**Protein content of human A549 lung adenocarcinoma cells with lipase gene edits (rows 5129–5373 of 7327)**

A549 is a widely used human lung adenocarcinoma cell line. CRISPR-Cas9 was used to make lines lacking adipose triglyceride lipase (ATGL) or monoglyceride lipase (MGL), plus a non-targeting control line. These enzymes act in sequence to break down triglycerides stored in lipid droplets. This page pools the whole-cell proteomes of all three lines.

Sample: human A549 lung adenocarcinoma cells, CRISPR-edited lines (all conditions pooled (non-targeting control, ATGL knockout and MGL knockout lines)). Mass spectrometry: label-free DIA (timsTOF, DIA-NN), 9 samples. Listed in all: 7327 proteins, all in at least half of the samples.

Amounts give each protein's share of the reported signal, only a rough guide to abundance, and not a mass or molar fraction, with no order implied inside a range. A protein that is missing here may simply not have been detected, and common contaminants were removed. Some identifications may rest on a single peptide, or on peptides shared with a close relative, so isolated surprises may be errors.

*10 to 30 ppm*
Symbol,Accession
ACOT8,O14734
ACP2,P11117
AGFG2,O95081
AGPAT3,Q9NRZ7
AKAP8L,Q9ULX6
ALKBH6,Q3KRA9
ALS2,Q96Q42
AMMECR1L,Q6DCA0
ANGEL2,Q5VTE6
ANGPTL4,Q9BY76
ANK1,P16157
ANK3,Q12955
AP3S2,P59780
AP4S1,Q9Y587
APC,P25054
APOBEC3C,Q9NRW3
ARHGAP21,Q5T5U3
ARHGEF40,Q8TER5
ARL15,Q9NXU5
ARMT1,Q9H993
ARRDC1,Q8N5I2
ARSA,P15289
ASF1A,Q9Y294
B4GALNT1,Q00973
B4GALT1,P15291
B4GALT5,O43286
BCAP29,Q9UHQ4
BCKDK,O14874
BRCA1,P38398
C1orf198,Q9H425
CA2,P00918
CAMK2G,Q13555
CCND1,P24385
CDH17,Q12864
CENPN,Q96H22
CETN3,O15182
CHD2,O14647
CHPT1,Q8WUD6
CIC,Q96RK0
CLDND1,Q9NY35
CMTM3,Q96MX0
CNTNAP3,Q9BZ76
COL5A2,P05997
CRBN,Q96SW2
CRELD2,Q6UXH1
CRIM1,Q9NZV1
CRYBG3,Q68DQ2
CSNK1G3,Q9Y6M4
CTDSP1,Q9GZU7
CTIF,O43310
CWC15,Q9P013
CWC22,Q9HCG8
DCP1B,Q8IZD4
DCTD,P32321
DESI1,Q6ICB0
DHX32,Q7L7V1
DHX34,Q14147
DIAPH2,O60879
DMAC2L,Q99766
DYNC2H1,Q8NCM8
E2F4,Q16254
EML3,Q32P44
EPHB2,P29323
EPHB4,P54760
ERCC5,P28715
ERCC6,P0DP91
ERRFI1,Q9UJM3
FADD,Q13158
FAM120B,Q96EK7
FAM83D,Q9H4H8
FARS2,O95363
FBXL17,Q9UF56
FBXO38,Q6PIJ6
FBXO4,Q9UKT5
FBXW11,Q9UKB1
FRYL,O94915
FUT8,Q9BYC5
GDA,Q9Y2T3
GEMIN8,Q9NWZ8
GGA3,Q9NZ52
GGNBP2,Q9H3C7
GIT2,Q14161
GLDC,P23378
GLT8D1,Q68CQ7
GNPDA2,Q8TDQ7
GPALPP1,Q8IXQ4
GTF2E1,P29083
GUK1,Q16774
HDGFL3,Q9Y3E1
HGSNAT,Q68CP4
HIF1AN,Q9NWT6
HUS1,O60921
IFITM1/IFITM3/IFITM2,P13164
IL21R,Q9HBE5
INTS4,Q96HW7
IRAK1,P51617
ITPKC,Q96DU7
KBTBD4,Q9NVX7
KCTD10,Q9H3F6
KCTD5,Q9NXV2
KHNYN,O15037
LANCL2,Q9NS86
LATS1,O95835
LENG8,Q96PV6
LGR4,Q9BXB1
LRCH1,Q9Y2L9
LRRC8A,Q8IWT6
LRRC8D,Q7L1W4
LRRK1,Q38SD2
LTBP4,Q8N2S1
MAIP1,Q8WWC4
MAPK8,P45983
MARCHF5,Q9NX47
MARS2,Q96GW9
MCCC1,Q96RQ3
MED12,Q93074
MED13L,Q71F56
MED24,O75448
MELK,Q14680
METTL14,Q9HCE5
METTL5,Q9NRN9
MGMT,P16455
MIER1,Q8N108
MLLT1,Q03111
MMADHC,Q9H3L0
MOCOS,Q96EN8
MPDU1,O75352
MRM2,Q9UI43
MRTFA,Q969V6
MTMR10,Q9NXD2
MTR,Q99707
MTRR,Q9UBK8
MTSS2,Q765P7
MYO10,Q9HD67
NAGPA,Q9UK23
NAPRT,Q6XQN6
NCAPG2,Q86XI2
NHEJ1,Q9H9Q4
NOL12,Q9UGY1
NR2C2,P49116
NUDT16,Q96DE0
OCC1,Q8TAD7
OPTN,Q96CV9
P3H2,Q8IVL5
PAXBP1,Q9Y5B6
PCDH9,Q9HC56
PDE6D,O43924
PFKFB2,O60825
PHAF1,Q9BSU1
PHF10,Q8WUB8
PIEZO2,Q9H5I5
PLD1,Q13393
PLEKHA5,Q9HAU0
PLEKHF1,Q96S99
PNMA2,Q9UL42
PNPLA4,P41247
POLR3E,Q9NVU0
PPIC,P45877
PRAG1,Q86YV5
PRKCD,Q05655
PSMC3IP,Q9P2W1
PTGS2,P35354
QTRT2,Q9H974
R3HDM2,Q9Y2K5
RAB4B,P61018
RAC2,P15153
RAD17,O75943
RAPGEF6,Q8TEU7
RBBP6,Q7Z6E9
RBKS,Q9H477
RBM45,Q8IUH3
RBMXL1,Q96E39
RETREG3,Q86VR2
RGP1,Q92546
RILPL1,Q5EBL4
RINT1,Q6NUQ1
RMND5A,Q9H871
RNF121,Q9H920
ROGDI,Q9GZN7
RPS6KA1,Q15418
RSAD1,Q9HA92
RTN4IP1,Q8WWV3
RXRB,P28702
S1PR3,Q99500
SCAF1,Q9H7N4
SETX,Q7Z333
SIPA1L2,Q9P2F8
SKA2,Q8WVK7
SLC25A20,O43772
SLC25A44,Q96H78
SLC27A1,Q6PCB7
SLC44A1,Q8WWI5
SLC4A7,Q9Y6M7
SMTN,P53814
SNIP1,Q8TAD8
SNRNP27,Q8WVK2
SORT1,Q99523
SP3,Q02447
SPAG1,Q07617
SPC25,Q9HBM1
SRCAP,Q6ZRS2
STAG1,Q8WVM7
STAMBPL1,Q96FJ0
STK11IP,Q8N1F8
STX10,O60499
SYNGR1,O43759
SYNGR3,O43761
SZRD1,Q7Z422
TAF6,P49848
TANC1,Q9C0D5
TAPT1,Q6NXT6
TBP,P20226
TDP1,Q9NUW8
TDRD7,Q8NHU6
TDRP,Q86YL5
TIMM10B,Q9Y5J6
TLE3,Q04726
TLE5,Q08117
TMEM38B,Q9NVV0
TMEM87A,Q8NBN3
TMLHE,Q9NVH6
TNFRSF10A,O00220
TRAF6,Q9Y4K3
TRAFD1,O14545
TRAPPC11,Q7Z392
TRMT1,Q9NXH9
TXNDC15,Q96J42
TYSND1,Q2T9J0
UBIAD1,Q9Y5Z9
UBR2,Q8IWV8
UQCC4,Q4G0I0
URGCP,Q8TCY9
USP28,Q96RU2
UXS1,Q8NBZ7
VHL,P40337
WDR62,O43379
WDR89,Q96FK6
YRDC,Q86U90
ZC2HC1A,Q96GY0
ZC3H8,Q8N5P1
ZMYM2,Q9UBW7
ZNF217,O75362
ZNF280C,Q8ND82
ZNF318,Q5VUA4
ZNF330,Q9Y3S2